== Cricetulus griseus ARP1 actin-related protein 1A, centractin alpha (Actr1a) ==

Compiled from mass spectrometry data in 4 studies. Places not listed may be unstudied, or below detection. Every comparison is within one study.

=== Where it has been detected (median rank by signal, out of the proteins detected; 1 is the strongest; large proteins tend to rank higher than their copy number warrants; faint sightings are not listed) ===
  CHO-K1 cells: #470 of 4400 (3 studies, 320 to 1800)
  CHO-K1GS cells: #1800 of 4700 (1 study)

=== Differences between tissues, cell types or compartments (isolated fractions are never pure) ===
  small extracellular vesicles vs microvesicles, late death phase [Cricetulus griseus CHO-K1 cells]: quantified only in EV late death (n=2)
  small extracellular vesicles vs soluble host cell protein, late death phase [Cricetulus griseus CHO-K1 cells]: quantified only in EV late death (n=2)